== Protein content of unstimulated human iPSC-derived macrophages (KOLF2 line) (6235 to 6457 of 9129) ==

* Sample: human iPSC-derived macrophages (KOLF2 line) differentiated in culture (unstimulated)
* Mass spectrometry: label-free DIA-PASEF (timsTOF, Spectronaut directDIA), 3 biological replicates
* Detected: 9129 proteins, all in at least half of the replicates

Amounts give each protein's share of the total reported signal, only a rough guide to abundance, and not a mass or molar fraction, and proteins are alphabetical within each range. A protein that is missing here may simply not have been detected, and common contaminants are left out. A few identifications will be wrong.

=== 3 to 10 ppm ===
gene,protein id,description
AASS,Q9UDR5,"Alpha-aminoadipic semialdehyde synthase, mitochondrial"
ABCA3,Q99758,Phospholipid-transporting ATPase ABCA3
ABCC4,O15439,ATP-binding cassette sub-family C member 4
ABHD5,Q8WTS1,1-acylglycerol-3-phosphate O-acyltransferase ABHD5
ABTB2,Q8N961,Ankyrin repeat and BTB/POZ domain-containing protein 2
ACTMAP,Q5BKX5,Actin maturation protease
ADCK2,Q7Z695,Uncharacterized aarF domain-containing protein kinase 2
ADO,Q96SZ5,2-aminoethanethiol dioxygenase
ALDH3A2,P51648,Aldehyde dehydrogenase family 3 member A2
ANKRD17,O75179,Ankyrin repeat domain-containing protein 17
ANKRD28,O15084,Serine/threonine-protein phosphatase 6 regulatory ankyrin repeat subunit A
ANKRD50,Q9ULJ7,Ankyrin repeat domain-containing protein 50
ANTXR2,P58335,Anthrax toxin receptor 2
APOBEC3B,Q9UH17,DNA dC->dU-editing enzyme APOBEC-3B
ARID4B,Q4LE39,AT-rich interactive domain-containing protein 4B
ARL2BP,Q9Y2Y0,ADP-ribosylation factor-like protein 2-binding protein
ATF7IP,Q6VMQ6,Activating transcription factor 7-interacting protein 1
ATP9A,O75110,Probable phospholipid-transporting ATPase IIA
B3GALNT1,O75752,"UDP-GalNAc:beta-1,3-N-acetylgalactosaminyltransferase 1"
BCAM,P50895,Basal cell adhesion molecule
BRPF3,Q9ULD4,Bromodomain and PHD finger-containing protein 3
C6orf120,Q7Z4R8,UPF0669 protein C6orf120
CAMKK2,Q96RR4,Calcium/calmodulin-dependent protein kinase kinase 2
CASP2,P42575,Caspase-2
CCDC127,Q96BQ5,Coiled-coil domain-containing protein 127
CCL3,P10147,C-C motif chemokine 3
CDKAL1,Q5VV42,Threonylcarbamoyladenosine tRNA methylthiotransferase
CDKN2C,P42773,Cyclin-dependent kinase 4 inhibitor C
CENPU,Q71F23,Centromere protein U
CEP43,O95684,Centrosomal protein 43
CFDP1,Q9UEE9,Craniofacial development protein 1
CHAMP1,Q96JM3,Chromosome alignment-maintaining phosphoprotein 1
CHPF2,Q9P2E5,Chondroitin sulfate glucuronyltransferase
CLEC4E,Q9ULY5,C-type lectin domain family 4 member E
CLN3,Q13286,Battenin
CMTR2,Q8IYT2,Cap-specific mRNA (nucleoside-2'-O-)-methyltransferase 2
CNEP1R1,Q8N9A8,Nuclear envelope phosphatase-regulatory subunit 1
CTHRC1,Q96CG8,Collagen triple helix repeat-containing protein 1
DAG1,Q14118,Dystroglycan 1
DCN,P07585,Decorin
DCP1B,Q8IZD4,mRNA-decapping enzyme 1B
DEF8,Q6ZN54,Differentially expressed in FDCP 8 homolog
DENND5A,Q6IQ26,DENN domain-containing protein 5A
DLGAP4,Q9Y2H0,Disks large-associated protein 4
DMAC2L,Q99766,"ATP synthase subunit s, mitochondrial"
DNAAF2,Q9NVR5,Protein kintoun
DNAJC19,Q96DA6,Mitochondrial import inner membrane translocase subunit TIM14
DPYSL4,O14531,Dihydropyrimidinase-related protein 4
DUSP12,Q9UNI6,Dual specificity protein phosphatase 12
DVL3,Q92997,Segment polarity protein dishevelled homolog DVL-3
ECHDC3,Q96DC8,"Enoyl-CoA hydratase domain-containing protein 3, mitochondrial"
EIF1AD,Q8N9N8,Probable RNA-binding protein EIF1AD
ELP4,Q96EB1,Elongator complex protein 4
ENGASE,Q8NFI3,Cytosolic endo-beta-N-acetylglucosaminidase
ERI1,Q8IV48,3'-5' exoribonuclease 1
EVI2A,P22794,Protein EVI2A
FARS2,O95363,"Phenylalanine--tRNA ligase, mitochondrial"
FBN1,P35555,Fibrillin-1
FKBPL,Q9UIM3,FK506-binding protein-like
FLRT2,O43155,Leucine-rich repeat transmembrane protein FLRT2
FOSL2,P15408,Fos-related antigen 2
FZD7,O75084,Frizzled-7
G0S2,P27469,G0/G1 switch protein 2
GEMIN2,O14893,Gem-associated protein 2
GINS4,Q9BRT9,DNA replication complex GINS protein SLD5
GPALPP1,Q8IXQ4,GPALPP motifs-containing protein 1
GPATCH11,Q8N954,G patch domain-containing protein 11
GPT2,Q8TD30,Alanine aminotransferase 2
GTF3C6,Q969F1,General transcription factor 3C polypeptide 6
GTPBP3,Q969Y2,"5-taurinomethyluridine-[tRNA] synthase subunit GTPB3, mitochondrial"
HEATR5A,Q86XA9,HEAT repeat-containing protein 5A
HEMK2,Q9Y5N5,Methyltransferase HEMK2
HLCS,P50747,Biotin--protein ligase
IFT140,Q96RY7,Intraflagellar transport protein 140 homolog
IFT20,Q8IY31,Intraflagellar transport protein 20 homolog
IL17RA,Q96F46,Interleukin-17 receptor A
ING3,Q9NXR8,Inhibitor of growth protein 3
IQSEC2,Q5JU85,IQ motif and SEC7 domain-containing protein 2
JAML,Q86YT9,Junctional adhesion molecule-like
JMJD7,P0C870,Bifunctional peptidase and (3S)-lysyl hydroxylase JMJD7
JPT2,Q9H910,Jupiter microtubule associated homolog 2
JUN,P05412,Transcription factor Jun
KAT8,Q9H7Z6,Histone acetyltransferase KAT8
KCMF1,Q9P0J7,E3 ubiquitin-protein ligase KCMF1
KCTD17,Q8N5Z5,BTB/POZ domain-containing protein KCTD17
KCTD21,Q4G0X4,BTB/POZ domain-containing protein KCTD21
KIF18B,Q86Y91,Kinesin-like protein KIF18B
KLHL11,Q9NVR0,Kelch-like protein 11
KTI12,Q96EK9,Protein KTI12 homolog
L3MBTL2,Q969R5,Lethal(3)malignant brain tumor-like protein 2
LIN37,Q96GY3,Protein lin-37 homolog
LIN7C,Q9NUP9,Protein lin-7 homolog C
LIPT1,Q9Y234,"Lipoyl amidotransferase LIPT1, mitochondrial"
LMBR1,Q8WVP7,Limb region 1 protein homolog
LPCAT4,Q643R3,Lysophospholipid acyltransferase LPCAT4
LPIN1,Q14693,Phosphatidate phosphatase LPIN1
LPIN3,Q9BQK8,Phosphatidate phosphatase LPIN3
LRRC14,Q15048,Leucine-rich repeat-containing protein 14
LRRK2,Q5S007,Leucine-rich repeat serine/threonine-protein kinase 2
LSM14B,Q9BX40,Protein LSM14 homolog B
LZTS2,Q9BRK4,Leucine zipper putative tumor suppressor 2
MAP1A,P78559,Microtubule-associated protein 1A
MAP2K7,O14733,Dual specificity mitogen-activated protein kinase kinase 7
MAP3K20,Q9NYL2,Mitogen-activated protein kinase kinase kinase 20
MAP3K3,Q99759,Mitogen-activated protein kinase kinase kinase 3
MARF1,Q9Y4F3,Meiosis regulator and mRNA stability factor 1
MCUR1,Q96AQ8,Mitochondrial calcium uniporter regulator 1
MED18,Q9BUE0,Mediator of RNA polymerase II transcription subunit 18
METAP1D,Q6UB28,"Methionine aminopeptidase 1D, mitochondrial"
MLH3,Q9UHC1,DNA mismatch repair protein Mlh3
MMP19,Q99542,Matrix metalloproteinase-19
MOB3A,Q96BX8,MOB kinase activator 3A
MORF4L1,Q9UBU8,Mortality factor 4-like protein 1
MRPL32,Q9BYC8,Large ribosomal subunit protein bL32m
MTO1,Q9Y2Z2,"5-taurinomethyluridine-[tRNA] synthase subunit MTO1, mitochondrial"
MTR,Q99707,Methionine synthase
NADSYN1,Q6IA69,Glutamine-dependent NAD(+) synthetase
NAPB,Q9H115,Beta-soluble NSF attachment protein
NCOA4,Q13772,Nuclear receptor coactivator 4
NDUFAF5,Q5TEU4,"Arginine-hydroxylase NDUFAF5, mitochondrial"
NEDD4L,Q96PU5,E3 ubiquitin-protein ligase NEDD4-like
NFAM1,Q8NET5,NFAT activation molecule 1
NFATC1,O95644,"Nuclear factor of activated T-cells, cytoplasmic 1"
NOL3,O60936,Nucleolar protein 3
NOL4L,Q96MY1,Nucleolar protein 4-like
NOTCH2,Q04721,Neurogenic locus notch homolog protein 2
NPRL2,Q8WTW4,GATOR1 complex protein NPRL2
NSUN3,Q9H649,"tRNA (cytosine(34)-C(5))-methyltransferase, mitochondrial"
NUP153,P49790,Nuclear pore complex protein Nup153
OTUD4,Q01804,OTU domain-containing protein 4
PALM,O75781,Paralemmin-1
PAOX,Q6QHF9,Peroxisomal N(1)-acetyl-spermine/spermidine oxidase
PECR,Q9BY49,Peroxisomal trans-2-enoyl-CoA reductase
PHAF1,Q9BSU1,Phagosome assembly factor 1
PHKB,Q93100,Phosphorylase b kinase regulatory subunit beta
PHYH,O14832,"Phytanoyl-CoA dioxygenase, peroxisomal"
PLEKHG5,O94827,Pleckstrin homology domain-containing family G member 5
POLE3,Q9NRF9,DNA polymerase epsilon subunit 3
POLE4,Q9NR33,DNA polymerase epsilon subunit 4
POT1,Q9NUX5,Protection of telomeres protein 1
POU2F2,P09086,"POU domain, class 2, transcription factor 2"
PPP4R3A,Q6IN85,Serine/threonine-protein phosphatase 4 regulatory subunit 3A
PRAMEF22,A3QJZ6,PRAME family member 22
PRPF39,Q86UA1,Pre-mRNA-processing factor 39
PRR12,Q9ULL5,Proline-rich protein 12
PTGES,O14684,Prostaglandin E synthase
PTPRB,P23467,Receptor-type tyrosine-protein phosphatase beta
RAB28,P51157,Ras-related protein Rab-28
RAB6B,Q9NRW1,Ras-related protein Rab-6B
RASSF5,Q8WWW0,Ras association domain-containing protein 5
RERE,Q9P2R6,Arginine-glutamic acid dipeptide repeats protein
RFLNA,Q6ZTI6,Refilin-A
RHOB,P62745,Rho-related GTP-binding protein RhoB
RICTOR,Q6R327,Rapamycin-insensitive companion of mTOR
RNF41,Q9H4P4,E3 ubiquitin-protein ligase NRDP1
RNPC3,Q96LT9,RNA-binding region-containing protein 3
RPAP1,Q9BWH6,RNA polymerase II-associated protein 1
RPS6KA4,O75676,Ribosomal protein S6 kinase alpha-4
RPUSD2,Q8IZ73,Pseudouridylate synthase RPUSD2
RUFY2,Q8WXA3,RUN and FYVE domain-containing protein 2
RWDD1,Q9H446,RWD domain-containing protein 1
RXRA,P19793,Retinoic acid receptor RXR-alpha
S100A16,Q96FQ6,Protein S100-A16
S1PR2,O95136,Sphingosine 1-phosphate receptor 2
SCYL3,Q8IZE3,Protein-associating with the carboxyl-terminal domain of ezrin
SDC1,P18827,Syndecan-1
SDCCAG8,Q86SQ7,Serologically defined colon cancer antigen 8
SECISBP2,Q96T21,Selenocysteine insertion sequence-binding protein 2
SEZ6L2,Q6UXD5,Seizure 6-like protein 2
SIN3B,O75182,Paired amphipathic helix protein Sin3b
SLC15A4,Q8N697,Solute carrier family 15 member 4
SLC16A1,P53985,Monocarboxylate transporter 1
SLC25A44,Q96H78,Solute carrier family 25 member 44
SLC35B2,Q8TB61,Adenosine 3'-phospho 5'-phosphosulfate transporter 1
SLC66A2,Q8N2U9,Solute carrier family 66 member 2
SLC7A6OS,Q96CW6,Probable RNA polymerase II nuclear localization protein SLC7A6OS
SMNDC1,O75940,Survival of motor neuron-related-splicing factor 30
SMURF1,Q9HCE7,E3 ubiquitin-protein ligase SMURF1
SNIP1,Q8TAD8,Smad nuclear-interacting protein 1
SRFBP1,Q8NEF9,Serum response factor-binding protein 1
STAMBP,O95630,STAM-binding protein
STARD13,Q9Y3M8,StAR-related lipid transfer protein 13
TADA1,Q96BN2,Transcriptional adapter 1
TAF6L,Q9Y6J9,TAF6-like RNA polymerase II p300/CBP-associated factor-associated factor 65 kDa subunit 6L
TBP,P20226,TATA-box-binding protein
TDG,Q13569,G/T mismatch-specific thymine DNA glycosylase
TDRD12,Q587J7,Putative ATP-dependent RNA helicase TDRD12
TENT2,Q6PIY7,Poly(A) RNA polymerase GLD2
TERF2,Q15554,Telomeric repeat-binding factor 2
TGS1,Q96RS0,Trimethylguanosine synthase
TLR5,O60602,Toll-like receptor 5
TMCC1,O94876,Transmembrane and coiled-coil domains protein 1
TMED3,Q9Y3Q3,Transmembrane emp24 domain-containing protein 3
TMEM176A,Q96HP8,Transmembrane protein 176A
TMEM219,Q86XT9,Insulin-like growth factor-binding protein 3 receptor
TMEM223,A0PJW6,Transmembrane protein 223
TNFSF10,P50591,Tumor necrosis factor ligand superfamily member 10
TRAF1,Q13077,TNF receptor-associated factor 1
TRIM3,O75382,Tripartite motif-containing protein 3
TRIM65,Q6PJ69,E3 ubiquitin-protein ligase TRIM65
TRMU,O75648,Mitochondrial tRNA-specific 2-thiouridylase 1
TRNT1,Q96Q11,"CCA tRNA nucleotidyltransferase 1, mitochondrial"
TTC5,Q8N0Z6,Tetratricopeptide repeat protein 5
TTC7B,Q86TV6,Tetratricopeptide repeat protein 7B
TTI2,Q6NXR4,TELO2-interacting protein 2
TTPAL,Q9BTX7,Alpha-tocopherol transfer protein-like
UBE2W,Q96B02,Ubiquitin-conjugating enzyme E2 W
UBN2,Q6ZU65,Ubinuclein-2
UBR3,Q6ZT12,E3 ubiquitin-protein ligase UBR3
USP40,Q9NVE5,Ubiquitin carboxyl-terminal hydrolase 40
VEZT,Q9HBM0,Vezatin
WLS,Q5T9L3,Protein wntless homolog
XPA,P23025,DNA repair protein complementing XP-A cells
XPO6,Q96QU8,Exportin-6
YJU2,Q9BW85,Splicing factor YJU2
YTHDF2,Q9Y5A9,YTH domain-containing family protein 2
ZBED1,O96006,E3 SUMO-protein ligase ZBED1
ZC3H7A,Q8IWR0,Zinc finger CCCH domain-containing protein 7A
ZDHHC6,Q9H6R6,Palmitoyltransferase ZDHHC6
ZMAT5,Q9UDW3,Zinc finger matrin-type protein 5
ZMYND11,Q15326,Zinc finger MYND domain-containing protein 11
ZNF362,Q5T0B9,Zinc finger protein 362
ZNF593,O00488,Zinc finger protein 593